## Mus musculus Ugt2b34 – UDP-glucuronosyltransferase

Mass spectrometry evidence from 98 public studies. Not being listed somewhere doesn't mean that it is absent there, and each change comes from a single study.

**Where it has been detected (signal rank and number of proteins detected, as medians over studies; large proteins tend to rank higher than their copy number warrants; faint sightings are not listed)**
- hepatocytes: rank 270 of 6600 (3 studies, 240 to 300)
- small intestine epithelium: rank 240 of 4900 (1 study)
- intestinal epithelial cells: rank 360 of 7300 (1 study)
- reprogrammed hepatocytes: rank 290 of 3800 (1 study)
- proximal colon: rank 380 of 5900 (1 study)
- distal colon: rank 410 of 6000 (1 study)
- liver: rank 410 of 4600 (50 studies, middle half 290 to 560)
- jejunum: rank 470 of 5500 (2 studies, 400 to 540)
- quadriceps muscle: rank 350 of 3100 (1 study)
- intestine: rank 710 of 6000 (4 studies, 630 to 2200)
- hepatoma cells: rank 930 of 8600 (1 study)
- pancreatic islets: rank 770 of 5700 (4 studies, 200 to 2400)
- colon: rank 800 of 3300 (6 studies, 570 to 2000)
- feces (microbial community with Mus musculus): rank 380 of 750 (1 study)
- large intestine: rank 1200 of 7300 (1 study)
- pancreatic epithelial cells: rank 1200 of 5400 (1 study)
- ileum: rank 660 of 1600 (3 studies, 500 to 870)
- small intestine: rank 940 of 2900 (2 studies, 300 to 1600)
- stomach: rank 1500 of 7700 (3 studies, 1000 to 1700)
- colonic mucus: rank 780 of 1500 (1 study)
- ileum (Mus musculus with Schistosoma mansoni): rank 690 of 1100 (1 study)
- pancreatic cancer cells: rank 1800 of 7100 (1 study)
- Hepa 1-6 cells: rank 1600 of 4500 (1 study)
- kidney tubules: rank 2600 of 6100 (2 studies, 2400 to 2700)
- liver sinusoidal endothelial cells: rank 2700 of 6500 (1 study)
- kidney: rank 3000 of 7300 (4 studies, 1200 to 3300)
- spleen: rank 3300 of 8100 (2 studies, 1600 to 5000)
- AML12 cells: rank 2400 of 4100 (1 study)
- intestinal crypts: rank 2500 of 4100 (1 study)
- heart: rank 3000 of 4500 (1 study)
- pancreas: rank 4000 of 7900 (1 study)

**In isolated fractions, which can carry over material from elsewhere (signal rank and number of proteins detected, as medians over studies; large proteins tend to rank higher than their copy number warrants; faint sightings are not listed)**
- primary hepatocytes, insoluble fraction: rank 120 of 2200 (1 study)
- intestinal organoids, mitochondria: rank 140 of 2700 (1 study)
- intestine, integral membranes: rank 130 of 1900 (1 study)
- liver, nuclear extract: rank 370 of 6500 (1 study)
- liver, nucleus: rank 320 of 2800 (1 study)
- urinary bladder, integral membranes: rank 280 of 1800 (1 study)
- liver, mitochondria: rank 250 of 1500 (4 studies, 220 to 290)
- liver, post-nuclear supernatant: rank 710 of 3800 (1 study)
- liver, pericentric heterochromatin: rank 580 of 2100 (1 study)
- pancreas, soluble fraction: rank 1000 of 4000 (1 study)

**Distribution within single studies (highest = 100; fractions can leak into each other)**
- liver 100, brain 5, kidney 5
- liver 100, kidney 10, brain 8
- liver 100, large intestine 74, stomach 53, small intestine 49

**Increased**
- kidney of C57BL/6J mice | 4 weeks vs 1 week of age | 2.7x (n=10)
- islets of Langerhans from young adult mice | beta-cell Atg7 knockout vs littermate control | 1.6x (n=3)

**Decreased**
- intestinal epithelial cells isolated from the colon of mice | wild-type Citrobacter rodentium infection vs uninfected | 1.3x (n=2)
- kidney of mice with hepatocyte-specific Uox deletion and control mice | liver-specific Uox knockout vs control | 2.1x (n=6)
- livers of adult female mice after 24 h fasting | hepatocyte Tsc1 knockout vs wild type | 1.4x (n=4)
- pancreatic islets of female mice | beta-cell Vps41 knockout vs floxed control | 1.6x (n=3)
- proximal colon of mice | treated vs untreated | 1.5x (n=8)

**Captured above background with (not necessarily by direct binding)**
- pull-downs with avidin beads from mouse liver lysate | RACK2 pull-down vs beads without RACK2 | 4.2x (n=2)

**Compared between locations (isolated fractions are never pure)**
- Mus musculus nuclear extract | kidney vs liver, ZT4 | 31x lower (n=3)
- Mus musculus nuclear extract | kidney vs liver, ZT7 | 72x lower (n=3)
- Mus musculus nuclear extract | kidney vs liver, ZT10 | 11x lower (n=3)
- hepatocytes sorted by CD73 and E-cadherin from mouse liver | lobule layer 8 vs lobule layer 1 | 2.4x lower (n=5)
- Mus musculus | liver vs brain | 19x higher (n=2)
- Mus musculus | liver vs brain | 12x higher (n=2)
- Mus musculus membranes | lung vs liver | quantified only in Liver untreated (n=3)
- Mus musculus nuclear extract | lung vs liver, ZT7 | quantified only in Liver ZT7 (n=3)